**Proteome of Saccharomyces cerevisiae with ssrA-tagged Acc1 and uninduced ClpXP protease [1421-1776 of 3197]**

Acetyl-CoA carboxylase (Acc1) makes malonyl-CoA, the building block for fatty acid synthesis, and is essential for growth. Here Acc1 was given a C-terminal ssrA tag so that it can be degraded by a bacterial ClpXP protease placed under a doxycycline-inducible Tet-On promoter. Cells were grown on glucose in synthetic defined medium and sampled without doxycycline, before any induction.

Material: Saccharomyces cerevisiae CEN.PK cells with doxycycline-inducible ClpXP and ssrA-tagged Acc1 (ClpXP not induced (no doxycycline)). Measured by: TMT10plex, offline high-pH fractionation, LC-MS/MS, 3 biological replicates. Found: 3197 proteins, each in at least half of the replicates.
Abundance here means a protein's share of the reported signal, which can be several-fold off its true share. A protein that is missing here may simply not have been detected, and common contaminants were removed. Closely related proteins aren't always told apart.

RUP1 UBA domain-containing protein RUP1; 0.014%
PRD1 Saccharolysin; 0.014%
HOS4 Protein HOS4; 0.014%
RAD3 General transcription and DNA repair factor IIH helicase subunit XPD/RAD3; 0.013%
DBP5 ATP-dependent RNA helicase DBP5; 0.013%
LSO2 Protein LSO2; 0.013%
FIS1 Mitochondrial fission 1 protein; 0.013%
INM1 Inositol monophosphatase 1; 0.013%
RFC5 Replication factor C subunit 5; 0.013%
TFC3 Transcription factor tau 138 kDa subunit; 0.013%
PSG1 PMA1 stabilization in the Golgi protein 1; 0.013%
YPQ1 Vacuolar lysine transporter YPQ1; 0.013%
MCM6 DNA replication licensing factor MCM6; 0.013%
POP4 RNases MRP/P 32.9 kDa subunit; 0.013%
ELP3 Elongator complex protein 3; 0.013%
SMD2 Small nuclear ribonucleoprotein Sm D2; 0.013%
LEU9 2-isopropylmalate synthase 2, mitochondrial; 0.013%
PNG1 Peptide-N(4)-(N-acetyl-beta-glucosaminyl)asparagine amidase; 0.013%
ATP2 ATP synthase subunit beta, mitochondrial; 0.013%
HAT1 Histone acetyltransferase type B catalytic subunit; 0.013%
HTZ1 Histone H2A.Z; 0.013%
DET1 Broad-range acid phosphatase DET1; 0.013%
TLG2 t-SNARE affecting a late Golgi compartment protein 2; 0.013%
OSH2 Oxysterol-binding protein homolog 2; 0.013%
YAP1802 Clathrin coat assembly protein AP180B; 0.013%
ASE1 Anaphase spindle elongation protein; 0.013%
SCH9 Serine/threonine-protein kinase SCH9; 0.013%
TFC1 Transcription factor tau 95 kDa subunit; 0.013%
STU1 Protein STU1; 0.013%
MSH1 DNA mismatch repair protein MSH1, mitochondrial; 0.013%
ADK1 Adenylate kinase; 0.013%
OSH7 Oxysterol-binding protein homolog 7; 0.013%
MIC10 MICOS complex subunit MIC10; 0.013%
BER1 SRR1-like protein BER1; 0.013%
MPH1 ATP-dependent DNA helicase MPH1; 0.013%
FET5 Iron transport multicopper oxidase FET5; 0.013%
GIP4 GLC7-interacting protein 4; 0.013%
YER010C 4-hydroxy-4-methyl-2-oxoglutarate aldolase; 0.013%
OMA1 Mitochondrial metalloendopeptidase OMA1; 0.013%
RGC1 Regulator of the glycerol channel 1; 0.013%
FAT1 Very long-chain fatty acid transport protein; 0.013%
RML2 Large ribosomal subunit protein uL2m; 0.013%
FMC1 ATP synthase assembly factor FMC1, mitochondrial; 0.013%
SER33 D-3-phosphoglycerate dehydrogenase 2; 0.013%
YTA7 ATPase histone chaperone YTA7; 0.013%
DAP2 Dipeptidyl aminopeptidase B; 0.013%
NAB3 Nuclear polyadenylated RNA-binding protein 3; 0.013%
MRPL36 Large ribosomal subunit protein bL31m; 0.013%
BDP1 Transcription factor TFIIIB component B''; 0.013%
COQ2 4-hydroxybenzoate polyprenyltransferase, mitochondrial; 0.013%
MRPL31 Large ribosomal subunit protein mL60; 0.013%
GDH2 NAD-specific glutamate dehydrogenase; 0.013%
MRP8 Uncharacterized protein MRP8; 0.013%
YBR053C Uncharacterized protein YBR053C; 0.013%
TRM11 tRNA (guanine(10)-N(2))-methyltransferase; 0.013%
OST1 Dolichyl-diphosphooligosaccharide--protein glycosyltransferase subunit 1; 0.013%
PUF4 Pumilio homology domain family member 4; 0.013%
UGA2 Succinate-semialdehyde dehydrogenase [NADP(+)]; 0.013%
RPL36A Large ribosomal subunit protein eL36A; 0.013%
VMS1 tRNA endonuclease VMS1; 0.013%
PET309 Mitochondrial COX1 translation regulator PET309; 0.013%
VTI1 t-SNARE VTI1; 0.013%
VHT1 Vitamin H transporter; 0.013%
MIC26 MICOS subunit MIC26; 0.013%
SMY1 Kinesin-related protein SMY1; 0.013%
DCD1 Deoxycytidylate deaminase; 0.013%
YCR016W Uncharacterized protein YCR016W; 0.013%
MSY1 Tyrosine--tRNA ligase, mitochondrial; 0.012%
TIF34 Eukaryotic translation initiation factor 3 subunit I; 0.012%
UTP23 rRNA-processing protein UTP23; 0.012%
HOS3 Histone deacetylase HOS3; 0.012%
DPH1 2-(3-amino-3-carboxypropyl)histidine synthase subunit 1; 0.012%
MRPL20 Large ribosomal subunit protein mL58; 0.012%
FCY2 Purine-cytosine permease FCY2; 0.012%
TVP23 Golgi apparatus membrane protein TVP23; 0.012%
RPN14 26S proteasome regulatory subunit RPN14; 0.012%
TOM20 Mitochondrial import receptor subunit TOM20; 0.012%
VAM6 Vacuolar morphogenesis protein 6; 0.012%
PRI2 DNA primase large subunit; 0.012%
ELP4 Elongator complex protein 4; 0.012%
POL3 DNA polymerase delta catalytic subunit; 0.012%
MSC7 Putative aldehyde dehydrogenase-like protein YHR039C; 0.012%
CDC42 Cell division control protein 42; 0.012%
YPR098C Uncharacterized mitochondrial outer membrane protein YPR098C; 0.012%
CMP2 Serine/threonine-protein phosphatase 2B catalytic subunit A2; 0.012%
TRM44 tRNA (uracil-O(2)-)-methyltransferase; 0.012%
RCF1 Respiratory supercomplex factor 1, mitochondrial; 0.012%
GAP1 General amino-acid permease GAP1; 0.012%
TIF6 Eukaryotic translation initiation factor 6; 0.012%
PIC2 Mitochondrial phosphate carrier protein 2; 0.012%
MTD1 Methylenetetrahydrofolate dehydrogenase [NAD(+)]; 0.012%
MRPL6 Large ribosomal subunit protein uL6m; 0.012%
UTP14 U3 small nucleolar RNA-associated protein 14; 0.012%
PLB1 Lysophospholipase 1; 0.012%
CHS5 Chitin biosynthesis protein CHS5; 0.012%
PFD1 Prefoldin subunit 1; 0.012%
CTK2 CTD kinase subunit beta; 0.012%
GPI15 Phosphatidylinositol N-acetylglucosaminyltransferase subunit GPI15; 0.012%
PGM2 Phosphoglucomutase 2; 0.012%
SET1 Histone-lysine N-methyltransferase, H3 lysine-4 specific; 0.012%
NUP82 Nucleoporin NUP82; 0.012%
YLR326W Uncharacterized membrane protein YLR326W; 0.012%
MCD4 GPI ethanolamine phosphate transferase 1; 0.012%
SEN2 tRNA-splicing endonuclease subunit SEN2; 0.012%
REG1 Resistance to glucose repression protein 1; 0.012%
SPT15 TATA-box-binding protein; 0.012%
UBC9 SUMO-conjugating enzyme UBC9; 0.012%
SAC7 GTPase-activating protein SAC7; 0.012%
DSL1 Protein transport protein DSL1; 0.012%
PUS4 tRNA pseudouridine synthase 4; 0.012%
MEC1 Serine/threonine-protein kinase MEC1; 0.012%
YBL036C Pyridoxal phosphate homeostasis protein; 0.012%
SUL1 Sulfate permease 1; 0.012%
SEA4 SEH-associated protein 4; 0.012%
RRP14 Ribosomal RNA-processing protein 14; 0.012%
STE23 A-factor-processing enzyme; 0.012%
YHR127W Uncharacterized protein YHR127W; 0.012%
BUD21 U3 small nucleolar RNA-associated protein 16; 0.012%
BCY1 cAMP-dependent protein kinase regulatory subunit; 0.012%
YGP1 Protein YGP1; 0.012%
SLK19 Kinetochore protein SLK19; 0.012%
DID4 DOA4-independent degradation protein 4; 0.012%
NIF3 NGG1-interacting factor 3; 0.012%
YTA6 Probable 26S proteasome subunit YTA6; 0.012%
YMR178W Uncharacterized protein YMR178W; 0.012%
TAF4 Transcription initiation factor TFIID subunit 4; 0.012%
SRP14 Signal recognition particle subunit SRP14; 0.012%
RRP4 Exosome complex component RRP4; 0.012%
RNT1 Ribonuclease 3; 0.012%
AST1 Protein AST1; 0.012%
CLF1 Pre-mRNA-splicing factor CLF1; 0.012%
HSP10 10 kDa heat shock protein, mitochondrial; 0.012%
ARE1 Sterol O-acyltransferase 1; 0.012%
PGA2 Processing of GAS1 and ALP protein 2; 0.012%
SHQ1 Protein SHQ1; 0.012%
ENB1 Siderophore iron transporter ENB1; 0.012%
SCC2 Sister chromatid cohesion protein 2; 0.012%
MPS3 Spindle pole body assembly component MPS3; 0.012%
HEM1 5-aminolevulinate synthase, mitochondrial; 0.012%
ERG12 Mevalonate kinase; 0.012%
PFF1 Vacuolar membrane protease; 0.012%
KRE6 Beta-glucan synthesis-associated protein KRE6; 0.012%
ANT1 Peroxisomal adenine nucleotide transporter 1; 0.012%
NIT3 Omega-amidase NIT3; 0.012%
RSC30 Chromatin structure-remodeling complex protein RSC30; 0.012%
RGD1 RHO GTPase-activating protein RGD1; 0.012%
ALD5 Aldehyde dehydrogenase 5, mitochondrial; 0.012%
CTR86 Ataxin-10 homolog; 0.012%
YOR289W Uncharacterized protein YOR289W; 0.012%
RTT106 Histone chaperone RTT106; 0.011%
JLP2 Protein JLP2; 0.011%
YOR283W Broad-specificity phosphatase YOR283W; 0.011%
HIP1 Histidine permease; 0.011%
CBK1 Serine/threonine-protein kinase CBK1; 0.011%
YHC1 U1 small nuclear ribonucleoprotein C; 0.011%
GRR1 SCF E3 ubiquitin ligase complex F-box protein GRR1; 0.011%
TSR3 18S rRNA aminocarboxypropyltransferase; 0.011%
IXR1 Intrastrand cross-link recognition protein; 0.011%
YLL032C KH domain-containing protein YLL032C; 0.011%
NSG1 Protein NSG1; 0.011%
COQ8 Atypical kinase COQ8, mitochondrial; 0.011%
IRC21 Increased recombination centers protein 21; 0.011%
YBR056W Uncharacterized glycosyl hydrolase YBR056W; 0.011%
ATO3 Ammonia transport outward protein 3; 0.011%
ORC6 Origin recognition complex subunit 6; 0.011%
YRF1-3 Y' element ATP-dependent helicase protein 1 copy 3; 0.011%
DYN1 Dynein heavy chain, cytoplasmic; 0.011%
RRT2 Diphthine methyltransferase; 0.011%
NPR1 Nitrogen permease reactivator protein; 0.011%
MNR2 Manganese resistance protein MNR2; 0.011%
VMA8 V-type proton ATPase subunit D; 0.011%
BUR2 Protein BUR2; 0.011%
GTS1 Protein GTS1; 0.011%
SRP102 Signal recognition particle receptor subunit beta; 0.011%
SDH1 Succinate dehydrogenase [ubiquinone] flavoprotein subunit, mitochondrial; 0.011%
ARP3 Actin-related protein 3; 0.011%
UTP30 Ribosome biogenesis protein UTP30; 0.011%
RCM1 25S rRNA (cytosine(2278)-C(5))-methyltransferase; 0.011%
SWH1 Oxysterol-binding protein homolog 1; 0.011%
ENT1 Epsin-1; 0.011%
UFD1 Ubiquitin fusion degradation protein 1; 0.011%
GCD6 Translation initiation factor eIF2B subunit epsilon; 0.011%
MCM10 Minichromosome maintenance protein 10; 0.011%
SSL2 General transcription and DNA repair factor IIH helicase/translocase subunit XPB/SSL2; 0.011%
MRPS8 Small ribosomal subunit protein uS8m; 0.011%
YGL140C Uncharacterized membrane protein YGL140C; 0.011%
AEP2 ATPase expression protein 2, mitochondrial; 0.011%
CTK1 CTD kinase subunit alpha; 0.011%
RSC2 Chromatin structure-remodeling complex subunit RSC2; 0.011%
POP5 Ribonuclease P/MRP protein subunit POP5; 0.011%
YKL091C CRAL-TRIO domain-containing protein YKL091C; 0.011%
POL1 DNA polymerase alpha catalytic subunit A; 0.011%
TVP38 Golgi apparatus membrane protein TVP38; 0.011%
SAM37 Sorting assembly machinery 37 kDa subunit; 0.011%
GNP1 High-affinity glutamine permease; 0.011%
PGC1 Phosphatidylglycerol phospholipase C; 0.011%
CAN1 Arginine permease CAN1; 0.011%
BOI2 BEM1-interacting protein 2; 0.011%
ALG8 Dolichyl pyrophosphate Glc1Man9GlcNAc2 alpha-1,3-glucosyltransferase; 0.011%
GDA1 Guanosine-diphosphatase; 0.011%
CAB2 Phosphopantothenate--cysteine ligase CAB2; 0.011%
TPS1 Alpha,alpha-trehalose-phosphate synthase [UDP-forming] 56 kDa subunit; 0.011%
YGL185C Putative 2-hydroxyacid dehydrogenase YGL185C; 0.011%
NAB6 RNA-binding protein NAB6; 0.011%
MRP20 Large ribosomal subunit protein uL23m; 0.011%
BOI1 BEM1-interacting protein 1; 0.011%
SFT2 Protein transport protein SFT2; 0.011%
SPO14 Phospholipase D1; 0.011%
MRN1 RNA-binding protein MRN1; 0.011%
GCN2 eIF-2-alpha kinase GCN2; 0.011%
SEC39 Protein transport protein SEC39; 0.011%
FET3 Iron transport multicopper oxidase FET3; 0.011%
ABZ1 Aminodeoxychorismate synthase; 0.011%
RIM11 Serine/threonine-protein kinase RIM11/MSD1; 0.011%
IRA1 Inhibitory regulator protein IRA1; 0.011%
CDC55 Protein phosphatase PP2A regulatory subunit B; 0.011%
PAN2 PAN2-PAN3 deadenylation complex catalytic subunit PAN2; 0.011%
RTC3 Restriction of telomere capping protein 3; 0.011%
HCS1 DNA polymerase alpha-associated DNA helicase A; 0.011%
RPP1 Ribonuclease P/MRP protein subunit RPP1; 0.011%
LOS1 Exportin-T; 0.011%
SNU114 Pre-mRNA-splicing factor SNU114; 0.011%
SPO7 Sporulation-specific protein SPO7; 0.011%
BEM1 Bud emergence protein 1; 0.011%
LAC1 Ceramide synthase LAC1; 0.011%
PER1 Protein PER1; 0.011%
EGH1 Ergosteryl-beta-glucosidase; 0.011%
PIB2 Glutamine sensor PIB2; 0.011%
YMR315W Uncharacterized protein YMR315W; 0.01%
NUP1 Nucleoporin NUP1; 0.01%
PEX30 Peroxisomal membrane protein PEX30; 0.01%
SFK1 Protein SFK1; 0.01%
LOA1 Lysophosphatidic acid:oleoyl-CoA acyltransferase 1; 0.01%
BI3 Cytochrome b mRNA maturase bI3; 0.01%
SNX3 Sorting nexin-3; 0.01%
SNL1 HSP70 co-chaperone SNL1; 0.01%
GAT1 Transcriptional regulatory protein GAT1; 0.01%
FLC3 Putative flavin carrier protein 3; 0.01%
DUR1,2 Urea amidolyase; 0.01%
RPL9A Large ribosomal subunit protein uL6A; 0.01%
RQC1 Ribosome quality control complex subunit 1; 0.01%
PHA2 Probable prephenate dehydratase; 0.01%
NBA1 Protein NBA1; 0.01%
IML1 Vacuolar membrane-associated protein IML1; 0.01%
BCH2 Protein BCH2; 0.01%
OSH3 Oxysterol-binding protein homolog 3; 0.01%
MDM36 Mitochondrial distribution and morphology protein 36; 0.01%
NMA1 Nicotinamide/nicotinic acid mononucleotide adenylyltransferase 1; 0.01%
COX2 Cytochrome c oxidase subunit 2; 0.01%
MHT1 Homocysteine S-methyltransferase 1; 0.01%
ACK1 Activator of C kinase protein 1; 0.01%
YGK1 5'-deoxynucleotidase YGK1; 0.01%
ETR1 Enoyl-[acyl-carrier-protein] reductase, mitochondrial; 0.01%
BCD1 Box C/D snoRNA protein 1; 0.01%
ECM21 Protein ECM21; 0.01%
YHR112C Uncharacterized trans-sulfuration enzyme YHR112C; 0.01%
MRPL11 Large ribosomal subunit protein uL10m; 0.01%
SMC5 Structural maintenance of chromosomes protein 5; 0.01%
SAP190 SIT4-associating protein SAP190; 0.01%
RPM2 Ribonuclease P protein component, mitochondrial; 0.01%
HEM15 Ferrochelatase, mitochondrial; 0.01%
BPT1 Bile pigment transporter 1; 0.01%
MRPL27 Large ribosomal subunit protein mL41; 0.01%
CDC24 Cell division control protein 24; 0.01%
ROY1 Non-SCF-type F-box protein ROY1; 0.01%
BMT5 25S rRNA (uridine(2634)-N(3))-methyltransferase; 0.01%
MKS1 Negative regulator of RAS-cAMP pathway; 0.01%
STV1 V-type proton ATPase subunit a, Golgi isoform; 0.01%
POS5 NADH kinase POS5, mitochondrial; 0.01%
TMC1 AN1-type zinc finger protein TMC1; 0.01%
YPR011C Uncharacterized mitochondrial carrier YPR011C; 0.0099%
MRP13 Small ribosomal subunit protein mS27; 0.0099%
RSC3 Chromatin structure-remodeling complex protein RSC3; 0.0099%
TAF7 Transcription initiation factor TFIID subunit 7; 0.0099%
BNA4 Kynurenine 3-monooxygenase; 0.0098%
YDL157C Uncharacterized protein YDL157C, mitochondrial; 0.0098%
SDS22 Protein phosphatase 1 regulatory subunit SDS22; 0.0098%
RSC1 Chromatin structure-remodeling complex subunit RSC1; 0.0098%
YOL057W Probable dipeptidyl peptidase 3; 0.0098%
YJR124C Uncharacterized membrane protein YJR124C; 0.0098%
HSE1 Class E vacuolar protein-sorting machinery protein HSE1; 0.0098%
TRS120 Trafficking protein particle complex II-specific subunit 120; 0.0098%
LAM6 Membrane-anchored lipid-binding protein LAM6; 0.0098%
SGN1 RNA-binding protein SGN1; 0.0098%
PIH1 Protein interacting with Hsp90 1; 0.0098%
SCT1 Glycerol-3-phosphate O-acyltransferase 1; 0.0098%
RSC4 Chromatin structure-remodeling complex subunit RSC4; 0.0098%
FUI1 Uridine permease; 0.0098%
VAC14 Vacuole morphology and inheritance protein 14; 0.0097%
SYH1 SMY2 homolog 2; 0.0097%
MZM1 Mitochondrial zinc maintenance protein 1, mitochondrial; 0.0097%
LDH1 Lipid droplet hydrolase 1; 0.0097%
NNF2 Protein NNF2; 0.0097%
FBP26 Fructose-2,6-bisphosphatase; 0.0097%
PTM1 Membrane protein PTM1; 0.0097%
SUR7 Protein SUR7; 0.0097%
HEH2 Inner nuclear membrane protein HEH2; 0.0096%
HBS1 Elongation factor 1 alpha-like protein; 0.0096%
PRP24 U4/U6 snRNA-associated-splicing factor PRP24; 0.0096%
FRE1 Ferric/cupric reductase transmembrane component 1; 0.0096%
ARP9 Actin-like protein ARP9; 0.0096%
YPP1 Cargo-transport protein YPP1; 0.0096%
PAL1 Protein PAL1; 0.0096%
TMA7 Translation machinery-associated protein 7; 0.0096%
NRK1 Nicotinamide riboside kinase; 0.0096%
NGL1 RNA exonuclease NGL1; 0.0095%
TRS130 Trafficking protein particle complex II-specific subunit 130; 0.0095%
SNF2 Transcription regulatory protein SNF2; 0.0095%
YOL107W Transmembrane protein 115 homolog; 0.0095%
LTE1 Guanine nucleotide exchange factor LTE1; 0.0095%
SEC11 Signal peptidase complex catalytic subunit SEC11; 0.0095%
HRB1 Serine/arginine (SR)-type shuttling mRNA binding protein HRB1; 0.0095%
VPS35 Vacuolar protein sorting-associated protein 35; 0.0095%
YJL213W Uncharacterized protein YJL213W; 0.0094%
YGR210C Uncharacterized GTP-binding protein YGR210C; 0.0094%
MET2 Homoserine O-acetyltransferase; 0.0094%
PKC1 Protein kinase C-like 1; 0.0094%
CAR2 Ornithine aminotransferase; 0.0094%
SNF7 Vacuolar-sorting protein SNF7; 0.0094%
SCM4 Protein SCM4; 0.0094%
RBD2 Rhomboid-type serine protease 2; 0.0094%
PHO2 Regulatory protein PHO2; 0.0094%
YCG1 Condensin complex subunit 3; 0.0094%
RER2 Dehydrodolichyl diphosphate synthase complex subunit RER2; 0.0094%
PNT1 Pentamidine resistance factor, mitochondrial; 0.0094%
YSC84 Protein YSC84; 0.0094%
SEC10 Exocyst complex component SEC10; 0.0093%
LRP1 Exosome complex protein LRP1; 0.0093%
ORC1 Origin recognition complex subunit 1; 0.0093%
TPO1 Polyamine transporter 1; 0.0093%
SOP4 Protein SOP4; 0.0093%
PHO8 Repressible alkaline phosphatase; 0.0093%
DAM1 DASH complex subunit DAM1; 0.0093%
GTT3 Glutathione transferase 3; 0.0093%
NGG1 SAGA complex subunit NGG1; 0.0093%
SCO1 Protein SCO1, mitochondrial; 0.0092%
PEP5 E3 ubiquitin-protein ligase PEP5; 0.0092%
CUZ1 CDC48-associated ubiquitin-like/zinc finger protein 1; 0.0092%
ATP10 Mitochondrial ATPase complex subunit ATP10; 0.0092%
NUT1 Mediator of RNA polymerase II transcription subunit 5; 0.0092%
SPP41 Protein SPP41; 0.0092%
YPK9 Vacuolar cation-transporting ATPase YPK9; 0.0092%
HPR1 THO complex subunit HPR1; 0.0092%
NSA1 Ribosome biogenesis protein NSA1; 0.0091%
TPO5 Polyamine transporter TPO5; 0.0091%
YOR385W Uncharacterized protein YOR385W; 0.0091%
YER134C Putative magnesium-dependent phosphatase YER134C; 0.0091%
CAF40 Protein CAF40; 0.0091%
FAP1 FKBP12-associated protein 1; 0.0091%
RRP6 Exosome complex exonuclease RRP6; 0.0091%
MRPS12 Small ribosomal subunit protein uS12m; 0.009%
APD1 Actin patches distal protein 1; 0.009%
HDA2 HDA1 complex subunit 2; 0.009%
VCX1 Vacuolar calcium ion transporter; 0.009%
HOF1 Cytokinesis protein 2; 0.009%
KIN1 Serine/threonine protein kinase KIN1; 0.009%